**Phe-Ala**

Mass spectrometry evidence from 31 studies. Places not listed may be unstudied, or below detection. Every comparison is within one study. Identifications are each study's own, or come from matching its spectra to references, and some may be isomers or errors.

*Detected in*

- cecal contents (Mus musculus): 4 studies
- blood plasma (Homo sapiens): 3 studies
- feces (Homo sapiens): 3 studies
- skeletal muscle (Bos taurus): 2 studies
- colon contents (Mus musculus): 2 studies
- right ventricle (Rattus norvegicus): 2 studies
- MDCK cells (Canis lupus familiaris): 1 study
- edible part (Capsicum annuum): 1 study
- blood serum (Homo sapiens): 1 study
- liver (Homo sapiens): 1 study
- jejunum lumen (Homo sapiens): 1 study
- fallopian tube epithelial cells (Homo sapiens): 1 study
- ovarian cancer cells (Homo sapiens): 1 study
- A549 cells (Homo sapiens): 1 study
- A549 cells (Homo sapiens with Rickettsia parkeri): 1 study
- cecal contents (Mus musculus with Clostridioides difficile): 1 study
- feces (Mus musculus): 1 study
- cecum (Mus musculus with Escherichia coli): 1 study
- cecum (Mus musculus): 1 study
- Fh1fl/fl cells (Mus musculus): 1 study
- Fh1-/- cells (Mus musculus): 1 study
- spleen B cells (Mus musculus): 1 study
- cecal contents (Mus musculus with Eggerthella lenta): 1 study
- large intestine contents (Mus musculus): 1 study
- large intestine contents (Mus musculus with Eggerthella lenta): 1 study
- small intestine contents (Mus musculus): 1 study
- small intestine contents (Mus musculus with Eggerthella lenta): 1 study
- cultured kidney cells (Mus musculus): 1 study
- heart (Mus musculus): 1 study
- colon mucosa (Mus musculus): 1 study
- stomach contents (Mus musculus): 1 study
- proximal small intestine contents (Mus musculus): 1 study
- mid small intestine contents (Mus musculus): 1 study
- distal small intestine contents (Mus musculus): 1 study
- rumen fluid (Ovis aries): 1 study
- gonad (Palaemon serratus): 1 study
- hepatopancreas (Palaemon serratus): 1 study
- edible part (Solanum lycopersicum): 1 study
- small intestine lumen (microbial community with Homo sapiens): 1 study
- stool (microbial community with Homo sapiens): 1 study
- feces (microbial community with Homo sapiens): 1 study

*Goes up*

- week 4 vs week 1 after diagnosis [stool of people with primary Clostridioides difficile infection]: 2.1-fold (n=36)

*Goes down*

- amoxicillin vs vehicle [luminal contents of the cecum of C57BL/6 mice]: 7.6-fold (n=6)
- male vs female gonads [gonads of adult male Palaemon serratus prawns vs gonads of adult female Palaemon serratus prawns]: 31-fold (n=10)
- SLU-PP-915 vs vehicle, both after transverse aortic constriction [heart tissue of mice]: 4-fold (n=5)